# Targeted polar metabolites in the heart of adult zebrafish

Whole hearts were collected from adult zebrafish kept in autoclaved facility water as untreated controls in a study of gut microbiome depletion. Polar metabolites were extracted and measured by HILIC liquid chromatography–mass spectrometry in positive ion mode against a fixed panel of about thirty compounds.

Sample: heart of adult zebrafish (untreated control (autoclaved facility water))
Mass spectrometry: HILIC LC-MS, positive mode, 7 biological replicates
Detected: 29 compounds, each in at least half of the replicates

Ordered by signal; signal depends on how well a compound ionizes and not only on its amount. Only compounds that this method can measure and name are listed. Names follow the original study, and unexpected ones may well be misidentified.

rank	name
1	Creatine
2	Betaine
3	Carnitine
4	CAR 2:0
5	Phosphocholine
6	Phosphocreatine
7	Guanine
8	Deoxycarnitine
9	Adenosine
10	Inosine
11	Citrulline
12	Hypoxanthine
13	N6,N6,N6-Trimethyllysine
14	Creatinine
15	1-Methylhistidine
16	3-Methylhistidine
17	Adenine
18	Guanosine
19	Hexanoic acid
20	Cytidine
21	4-Aminobenzoic acid
22	Trigonelline
23	Urocanic acid
24	2-Aminoadipic acid
25	4-Guanidinobutanoic acid
26	N-Acetylglucosamine
27	Pyridoxal
28	Ureidopropionic acid
29	Guanidinoacetic acid

Free carnitine and acetylcarnitine rank third and fourth, in keeping with the heart's reliance on fatty acid oxidation; the carnitine precursors trimethyllysine and deoxycarnitine are also detected.